## SFT1 – Protein transport protein SFT1 in Saccharomyces cerevisiae

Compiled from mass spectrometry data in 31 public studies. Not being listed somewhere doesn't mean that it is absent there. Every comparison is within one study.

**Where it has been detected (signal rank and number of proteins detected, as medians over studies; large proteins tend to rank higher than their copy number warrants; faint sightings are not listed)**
- cultured cells | no. 2000 of 4000 (22 studies, middle half 1700 to 2200)
- colonies | no. 1700 of 2500 (1 study)

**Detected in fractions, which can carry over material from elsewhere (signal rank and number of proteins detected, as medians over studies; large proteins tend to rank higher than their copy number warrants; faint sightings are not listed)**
- cultured cells, vacuolar membrane | no. 640 of 2600 (1 study)
- cultured cells, carbonate-washed membranes | no. 830 of 2900 (1 study)

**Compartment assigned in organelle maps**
- Golgi apparatus | yeast cells

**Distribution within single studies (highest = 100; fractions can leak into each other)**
- fractions of cultured cells: carbonate-washed membranes 100, ER membranes, Rtn1 immunoisolation 80, crude membranes 41, whole 12
- fractions of cultured cells: 100 kDa filter retentate 100, 30 kDa filter retentate 12

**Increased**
- nitrogen limitation (C/N 50) vs carbon limitation — Saccharomyces cerevisiae chemostat cultures at dilution rate 0.2 per hour — 2.4× (n=2)
- nitrogen limitation (C/N 115) vs carbon limitation — Saccharomyces cerevisiae chemostat cultures at dilution rate 0.2 per hour — 2.3× (n=2)
- 37 °C vs 23 °C in wild type — mitochondria isolated from Saccharomyces cerevisiae YPH499 cells — 1.9× (n=4)

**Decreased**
- rrp6 deletion vs wild type, both naive — Saccharomyces cerevisiae BY4741 rrp6 deletion cells vs Saccharomyces cerevisiae BY4741 wild-type cells — 4.5× (n=4)
- desiccated and rehydrated soluble fraction vs total lysate — clarified lysate of Saccharomyces cerevisiae BY4742 cells from log-phase culture — 2.2× (n=3)

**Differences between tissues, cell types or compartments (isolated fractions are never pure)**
- Elo3-isolated ER membranes vs whole cell lysate — Saccharomyces cerevisiae cells expressing Elo3 bait grown in SCD complete medium — 17× higher (n=3)
- Rtn1-isolated ER membranes vs whole cell lysate — Saccharomyces cerevisiae cells expressing Rtn1 bait grown in SCD complete medium — 18× higher (n=3)

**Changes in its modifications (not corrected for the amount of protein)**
- S7 phosphorylation (P43682): rapamycin for 1 h vs untreated, in npr1 deletion cells — Saccharomyces cerevisiae cells grown in synthetic dextrose complete medium — 1.6× lower (n=3)
- S7 phosphorylation (P43682): nitrogen starvation vs exponential growth, wild type — Saccharomyces cerevisiae wild-type cells grown in synthetic dextrose complete medium — 1.7× lower (n=6)